# Guanylate-binding protein 2 (GBP2) in Homo sapiens [P32456] (entries 1 to 264 of 528)

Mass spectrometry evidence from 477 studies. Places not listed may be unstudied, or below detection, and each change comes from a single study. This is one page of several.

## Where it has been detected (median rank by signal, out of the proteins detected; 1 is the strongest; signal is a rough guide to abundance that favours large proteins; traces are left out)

- HPAC cells | no. 46 of 6100 (1 study)
- pleura | no. 160 of 5500 (1 study)
- AsPC-1 cells | no. 330 of 6700 (1 study)
- Panc 10.05 cells | no. 410 of 5500 (1 study)
- head and neck squamous cell carcinoma tumor | no. 650 of 9200 (1 study)
- CD8+ CAR-T cells | no. 540 of 6400 (1 study)
- regulatory T cells | no. 480 of 3100 (1 study)
- tumor interstitial fluid | no. 420 of 2200 (1 study)
- amniotic fluid | no. 380 of 1800 (1 study)
- synovial membrane | no. 800 of 7000 (1 study)
- HMy2.C1R cells | no. 850 of 7700 (1 study)
- macrophages | no. 620 of 3600 (2 studies, 610 to 630)
- CD4+ CAR-T cells | no. 750 of 5100 (1 study)
- T cells | no. 700 of 3900 (6 studies, 330 to 1500)
- CD8+ T cell clones | no. 620 of 2800 (1 study)
- CD4+ T cells | no. 850 of 5200 (4 studies, 280 to 2100)
- cancer-associated fibroblasts | no. 980 of 6700 (2 studies, 540 to 1400)
- activated CD4+ T cells | no. 700 of 3400 (1 study)
- CD3+ T cells | no. 670 of 3100 (1 study)
- CD4+CCR6+ T cells | no. 850 of 5000 (1 study)
- articular chondrocytes | no. 1100 of 7200 (1 study)
- pericytes (Homo sapiens with Severe acute respiratory syndrome coronavirus 2) | no. 1000 of 6500 (1 study)
- infrarenal aorta | no. 620 of 2300 (1 study)
- induced regulatory T cells | no. 750 of 3500 (1 study)
- pericytes (Homo sapiens with Human immunodeficiency virus 1 with Severe acute respiratory syndrome coronavirus 2) | no. 1000 of 6500 (1 study)
- conventional CD4+ T cells | no. 720 of 3000 (1 study)
- memory T cells | no. 1000 of 5500 (1 study)
- placenta barrier model | no. 1200 of 7000 (1 study)
- NCI-H838 cells | no. 780 of 3100 (1 study)
- mammary xenograft tumor (Homo sapiens with Mus musculus) | no. 1300 of 8300 (1 study)
- KURAMOCHI cells | no. 1000 of 5100 (1 study)
- colon submucosa/wall | no. 810 of 3000 (1 study)
- intestinal organoid monolayers (Homo sapiens with microbial community) | no. 1200 of 6300 (1 study)
- naive T cells | no. 1100 of 5400 (1 study)
- MRC-5 cells | no. 1200 of 5900 (1 study)
- pericytes | no. 1200 of 6500 (1 study)
- cartilage chondrocytes | no. 850 of 3100 (1 study)
- urinary bladder | no. 1100 of 4600 (1 study)
- osteoblasts | no. 1300 of 7100 (1 study)
- mammary epithelial and breast cancer cell lines | no. 1100 of 4300 (1 study)
- appendix | no. 720 of 2000 (1 study)
- peripheral blood mononuclear cells | no. 1200 of 5900 (5 studies, 640 to 1600)
- liver spheroids | no. 1300 of 5900 (1 study)
- SaOS-2 cells | no. 1200 of 5400 (2 studies, 800 to 1600)
- chronic lymphocytic leukemia cells | no. 1000 of 3800 (3 studies, 920 to 1300)
- breast tumor | no. 1100 of 4500 (4 studies, 940 to 2100)
- monocyte-derived macrophages | no. 1100 of 3900 (8 studies, middle half 790 to 1500)
- placenta | no. 860 of 2500 (1 study)
- saliva | no. 480 of 790 (1 study)
- tonsil | no. 1000 of 3600 (2 studies, 640 to 1400)
- adrenal medulla | no. 860 of 2400 (1 study)
- intermediate monocytes | no. 1100 of 4100 (1 study)
- mobilized peripheral blood CD34+ cells | no. 1600 of 8300 (1 study)
- thymus | no. 990 of 3100 (1 study)
- coronary artery smooth muscle cells | no. 1100 of 3800 (1 study)
- tear fluid | no. 1000 of 3000 (5 studies, 740 to 1700)
- CHME3 cells | no. 1100 of 3800 (1 study)
- dermal microvascular endothelial cells | no. 1500 of 6500 (1 study)
- lymphoma cell lines | no. 1800 of 9100 (1 study)
- CD8+ T cells | no. 970 of 2600 (3 studies, 870 to 1200)
- PSN1 cells | no. 1800 of 8900 (1 study)
- metastatic pancreatic ductal adenocarcinoma tumor | no. 1600 of 7000 (1 study)
- NCI-H1568 cells | no. 1700 of 7200 (1 study)
- tumor | no. 1600 of 6200 (1 study)
- skin organoid epidermis | no. 1700 of 7100 (1 study)
- LP-1 cells | no. 1800 of 8100 (1 study)
- THP-1 cells (Homo sapiens with Mycobacterium marinum) | no. 1100 of 3100 (1 study)
- lung tumor | no. 1600 of 5700 (4 studies, 1400 to 1800)
- low-grade serous ovarian carcinoma cell lines | no. 1500 of 5500 (1 study)
- nasal mucosa | no. 1300 of 4000 (1 study)
- breast | no. 1600 of 5900 (3 studies, 1600 to 2400)
- anus | no. 1100 of 2600 (1 study)
- adrenal gland | no. 1700 of 6300 (3 studies, 670 to 2400)
- MRC-5 cells (Homo sapiens with Simian adenovirus Y25 with Severe acute respiratory syndrome coronavirus 2) | no. 1700 of 5900 (1 study)
- ileum | no. 1300 of 3500 (1 study)
- intestinal epithelial cell monolayers | no. 1600 of 5500 (1 study)
- pancreatic tumor | no. 2000 of 7600 (3 studies, 1600 to 2400)
- K029A cells | no. 1800 of 6300 (1 study)
- valve interstitial cells | no. 2000 of 7600 (1 study)
- JJN-3 cells | no. 2100 of 8400 (1 study)
- CD34+ hematopoietic stem/progenitor cells | no. 1900 of 7000 (1 study)
- NIH:OVCAR-3 cells | no. 1600 of 4900 (1 study)
- HFFF2 cells | no. 1900 of 6700 (1 study)
- DAOY cells | no. 1800 of 5900 (2 studies, 1500 to 2100)
- endothelial colony forming cells | no. 2100 of 8300 (1 study)
- organotypic epidermis | no. 1900 of 6700 (1 study)
- kidney tubular epithelial cells | no. 2300 of 9200 (1 study)
- Capan-2 cells | no. 1600 of 4900 (1 study)
- glioblastoma cells | no. 2000 of 7200 (3 studies, 910 to 2700)
- MFM223 and MDA-MB-231 cells | no. 2000 of 6900 (1 study)
- epidermis | no. 1200 of 2600 (1 study)
- dermal fibroblasts | no. 1900 of 6100 (4 studies, 1100 to 2400)
- pancreatic cancer cell lines | no. 1400 of 3500 (1 study)
- spleen | no. 1400 of 3200 (1 study)
- lung | no. 1800 of 5800 (5 studies, 1700 to 2100)
- A-498 cells | no. 2100 of 7400 (1 study)
- PNT1A cells | no. 1800 of 5300 (1 study)
- thoracic aorta | no. 2000 of 6800 (1 study)
- olfactory mucosa | no. 1400 of 3300 (1 study)
- lung endothelial cells | no. 2300 of 8500 (1 study)
- stratum corneum | no. 1500 of 3500 (1 study)
- ovarian tumor | no. 2100 of 7300 (3 studies, 2100 to 2300)
- ocular surface | no. 990 of 1600 (1 study)
- blood neutrophils | no. 1600 of 4000 (6 studies, 680 to 2800)
- umbilical cord blood | no. 1200 of 2200 (1 study)
- urine | no. 1200 of 2300 (1 study)
- SNU-387 cells | no. 2000 of 6300 (2 studies, 1800 to 2200)
- blood outgrowth endothelial cells | no. 2300 of 8300 (1 study)
- femoral artery | no. 1500 of 3600 (1 study)
- SUM159PT cells | no. 1900 of 5600 (3 studies, 1400 to 3100)
- synovial fibroblasts | no. 2000 of 6000 (1 study)
- cultured adipocytes | no. 2000 of 6000 (1 study)
- soleus muscle | no. 1600 of 3600 (1 study)
- monocytes | no. 1400 of 3000 (3 studies, 1000 to 1800)
- esophagus | no. 2000 of 5800 (3 studies, 1300 to 2000)
- astrocytes (Homo sapiens with Severe acute respiratory syndrome coronavirus 2) | no. 2000 of 5600 (1 study)
- AML blasts | no. 2000 of 5800 (2 studies, 1700 to 2400)
- LS1034 cells | no. 2400 of 7900 (1 study)
- bone marrow plasma cells | no. 2100 of 5900 (1 study)
- kidney endothelial cells | no. 2500 of 8500 (1 study)
- monocytes (Homo sapiens with Zika virus) | no. 1500 of 2800 (1 study)
- iPSC-derived astrocytes (Homo sapiens with JC polyomavirus) | no. 2400 of 7600 (1 study)
- CFPAC-1 cells | no. 1300 of 2200 (2 studies)
- bronchoalveolar lavage fluid | no. 1900 of 4600 (1 study)
- medulla oblongata | no. 1500 of 2900 (1 study)
- seminal vesicle | no. 1200 of 1800 (1 study)
- myotubes | no. 1900 of 4800 (1 study)
- RT-112 cells | no. 1400 of 2600 (1 study)
- carotid atherosclerotic plaque | no. 1800 of 4400 (1 study)
- A375 cells | no. 2500 of 8000 (5 studies, 2200 to 5400)
- aortic valve | no. 1700 of 3800 (1 study)
- Calu-3 cells (Homo sapiens with Severe acute respiratory syndrome coronavirus 2) | no. 2400 of 7400 (4 studies, 640 to 4600)
- KG-1a cells | no. 2200 of 6000 (1 study)
- OECM-1 cells | no. 2300 of 6700 (1 study)
- liver metastasis | no. 2400 of 7000 (1 study)
- umbilical vein endothelial cells | no. 2200 of 5900 (3 studies, 1600 to 2400)
- type 1 skeletal muscle fibers | no. 1200 of 1900 (1 study)
- granulosa cells | no. 1800 of 4000 (4 studies, 1500 to 2200)
- subcutaneous adipose tissue | no. 2000 of 4800 (2 studies)
- leukemic stem/progenitor cells | no. 2600 of 7800 (1 study)
- dermal lymphatic endothelial cells | no. 2000 of 4600 (1 study)
- KGN cells | no. 2000 of 4600 (2 studies, 1500 to 2400)
- liver endothelial cells | no. 2700 of 8400 (1 study)
- keratinocytes | no. 1900 of 4000 (2 studies, 1000 to 2700)
- pancreatic stroma | no. 1300 of 2000 (1 study)
- MDA-MB-231 cells | no. 2300 of 6200 (17 studies, middle half 2000 to 2800)
- carotid artery | no. 1400 of 2200 (1 study)
- colon | no. 2000 of 4400 (6 studies, 620 to 2600)
- astrocytes (Homo sapiens with Human immunodeficiency virus 1 with Severe acute respiratory syndrome coronavirus 2) | no. 2200 of 5600 (1 study)
- skin | no. 2000 of 4700 (5 studies, 1400 to 2400)
- dental pulp stem cells | no. 2000 of 4400 (1 study)
- HUVEC | no. 2400 of 6500 (5 studies, 1600 to 3500)
- T2 cells | no. 2100 of 4700 (1 study)
- NCI-H1975 cells | no. 2200 of 5500 (2 studies, 2100 to 2300)
- primary hepatocytes | no. 2200 of 5400 (2 studies, 2000 to 2400)
- glioblastoma tumor | no. 1700 of 3100 (1 study)
- U-87 MG cells | no. 2600 of 7400 (3 studies, 1700 to 4100)
- cytotrophoblast progenitor cells | no. 1600 of 2900 (1 study)
- lung microvascular endothelial cells | no. 2100 of 4600 (1 study)
- AML cells | no. 2300 of 5700 (3 studies, 2100 to 3200)
- RC-K8 cells | no. 2700 of 7800 (1 study)
- circulating osteoprogenitor cells | no. 1600 of 2900 (1 study)
- Hs 578T cells | no. 2300 of 5500 (1 study)
- patient-derived tumoroids | no. 2500 of 6600 (1 study)
- mature monocyte-derived dendritic cells | no. 1900 of 3800 (1 study)
- oral squamous cell carcinoma | no. 2100 of 4600 (1 study)
- hepatocyte spheroids | no. 1800 of 3200 (3 studies, 1600 to 2100)
- SK-N-SH cells (Homo sapiens with Severe acute respiratory syndrome coronavirus 2) | no. 2100 of 4600 (1 study)
- melanoma | no. 2700 of 7300 (3 studies, 1900 to 3300)
- MCF7 and T47D cells | no. 2700 of 7400 (1 study)
- HepaRG cells | no. 1600 of 2400 (1 study)
- heart left ventricle | no. 2300 of 5300 (2 studies, 930 to 3700)
- cardiac endothelial cells | no. 2900 of 8400 (1 study)
- gingival fibroblasts (Homo sapiens with Human alphaherpesvirus 1) | no. 2300 of 5200 (1 study)
- low-grade serous ovarian cancer cells | no. 1900 of 3400 (1 study)
- HPNE cells | no. 2300 of 4900 (1 study)
- LM2 cells | no. 2800 of 7400 (1 study)
- prostate | no. 1600 of 2500 (2 studies, 1600 to 1700)
- pancreas | no. 2600 of 6300 (2 studies, 1200 to 4000)
- SeAx cells | no. 1900 of 3500 (1 study)
- monocyte-derived mature dendritic cells (Homo sapiens with Human alphaherpesvirus 1) | no. 2100 of 3900 (1 study)
- mature monocyte-derived dendritic cells (Homo sapiens with human herpesvirus 1) | no. 2000 of 3800 (1 study)
- VL-17A cells | no. 2600 of 6100 (1 study)
- epidermis of skin equivalent | no. 2000 of 3700 (1 study)
- luminal progenitor cells | no. 2500 of 5800 (1 study)
- pancreatic islets | no. 2300 of 4700 (1 study)
- Burkitt lymphoma tumor | no. 2300 of 4900 (1 study)
- astrocytes | no. 2500 of 5600 (1 study)
- colorectal tumor | no. 2400 of 5100 (4 studies, 1800 to 2700)
- bone marrow stromal stem cells | no. 2100 of 3700 (1 study)
- MDA-MB-468 cells | no. 2800 of 6700 (3 studies, 2400 to 4300)
- tumor pericytes | no. 2600 of 5600 (1 study)
- skeletal muscle | no. 2100 of 3700 (4 studies, 1100 to 2900)
- ovarian carcinoma | no. 2300 of 4400 (1 study)
- pancreatic neuroendocrine neoplasm | no. 2900 of 7000 (1 study)
- Caco-2 cells | no. 2700 of 6000 (2 studies, 1900 to 3500)
- MIA PaCa-2 cells | no. 2500 of 5200 (3 studies, 2500 to 2800)
- choroid plexus organoids | no. 2800 of 6300 (1 study)
- foreskin fibroblasts | no. 3000 of 7200 (1 study)
- testis | no. 2700 of 5700 (1 study)
- iPSC-derived macrophages | no. 2600 of 5300 (3 studies, 2200 to 3700)
- aortic endothelial cells | no. 2800 of 6100 (2 studies, 2100 to 3500)
- craniopharyngioma | no. 2100 of 3600 (1 study)
- temporal artery | no. 2300 of 4200 (1 study)
- THP-1 macrophages | no. 2600 of 5200 (4 studies, 1300 to 3600)
- neutrophils | no. 2000 of 3000 (3 studies, 710 to 2300)
- mesangial cells | no. 3000 of 6800 (1 study)
- monocyte-derived mature dendritic cells | no. 2300 of 3900 (1 study)
- brain endothelial cells | no. 3300 of 8500 (1 study)
- BeWo b30 cells | no. 2300 of 4000 (1 study)
- HT-29 cells | no. 3600 of 9400 (2 studies, 3200 to 3900)
- kidney | no. 2500 of 4500 (3 studies, 1600 to 3200)
- EBC-1 cells | no. 3100 of 7100 (1 study)
- HCCLM3 cells | no. 2800 of 5800 (1 study)
- colon mucosa | no. 2300 of 3700 (4 studies, 1700 to 2900)
- BT-549 cells | no. 2900 of 5900 (2 studies, 2400 to 3300)
- pancreatic tumor epithelium | no. 2100 of 3200 (1 study)
- skin fibroblasts | no. 2800 of 5700 (3 studies, 2600 to 4900)
- EOL-1 cells | no. 2900 of 5900 (1 study)
- 3D bone model | no. 2200 of 3300 (1 study)
- peripheral blood leukocytes | no. 2400 of 4100 (1 study)
- Huh1 cells | no. 2900 of 5900 (2 studies, 2300 to 3500)
- blood platelets | no. 2500 of 4100 (1 study)
- BT-20 cells | no. 3500 of 8100 (1 study)
- HSMM-C3 cells | no. 2500 of 4100 (1 study)
- mature monocyte-derived dendritic cells (Homo sapiens with human herpesvirus 2) | no. 2400 of 3800 (1 study)
- kidney cortex | no. 3100 of 6200 (1 study)
- pancreatic duct-like organoids | no. 2600 of 4200 (1 study)
- endometrium | no. 2500 of 4000 (1 study)
- A431 cells | no. 3100 of 6200 (2 studies, 3000 to 3200)
- osteosarcoma cells | no. 3300 of 7100 (1 study)
- SH-SY5Y cells | no. 3800 of 8900 (2 studies, 3600 to 4000)
- LPS141 cells | no. 3300 of 6600 (1 study)
- monocyte-derived mature dendritic cells (Homo sapiens with Human alphaherpesvirus 2) | no. 2500 of 3900 (1 study)
- jejunal mucosa | no. 3200 of 6400 (1 study)
- iPSC-derived endothelial cells | no. 3300 of 6700 (1 study)
- trophoblast stem cells | no. 2700 of 4400 (1 study)
- mesenchymal stem cells | no. 3400 of 6900 (2 studies, 2900 to 3900)
- lentoid bodies | no. 3800 of 8700 (1 study)
- meibomian gland carcinoma cells | no. 2500 of 3800 (1 study)
- coronary artery endothelial cells | no. 2900 of 4800 (1 study)
- HT-1080 cells | no. 3800 of 8500 (2 studies, 2900 to 4800)
- thyroid gland | no. 2600 of 4000 (1 study)
- BT-474 cells | no. 3200 of 5800 (4 studies, 2200 to 4300)
- GAMG cells | no. 3600 of 7400 (1 study)
- brain microvascular endothelial cells | no. 3400 of 6300 (2 studies, 3200 to 3500)
- MCF7 cells | no. 3600 of 7200 (7 studies, 2300 to 4700)
- pancreatic cancer cells | no. 3600 of 7000 (2 studies, 2700 to 4400)
- LX-2 cells | no. 3600 of 7300 (2 studies, 2900 to 4300)
- iPSC-derived astrocytes | no. 3500 of 6900 (3 studies, 2900 to 4100)
- liver | no. 3200 of 5600 (5 studies, 1600 to 3700)
- Caco-2 cells (Homo sapiens with Severe acute respiratory syndrome coronavirus 2) | no. 3100 of 5200 (1 study)
- HPAF-II cells | no. 3000 of 4900 (1 study)
- rectal cancer | no. 2700 of 4000 (1 study)
- cardiac fibroblasts | no. 2700 of 3900 (1 study)
- HFFF-TERT fibroblasts (Homo sapiens with human cytomegalovirus) | no. 3700 of 7300 (1 study)
- NB4 cells | no. 3100 of 4900 (2 studies, 2400 to 3800)
- GSC456 glioblastoma stem cells | no. 3700 of 7000 (1 study)
- bile duct | no. 3000 of 4600 (1 study)
- jejunal enterocytes | no. 3500 of 6200 (1 study)
- colon goblet cells | no. 3700 of 6800 (1 study)
- 1BR3-hTERT cells | no. 3800 of 7400 (1 study)
- HaCaT cells | no. 4200 of 9000 (2 studies, 4200 to 4300)
- renal proximal tubular epithelial cells | no. 3900 of 7500 (1 study)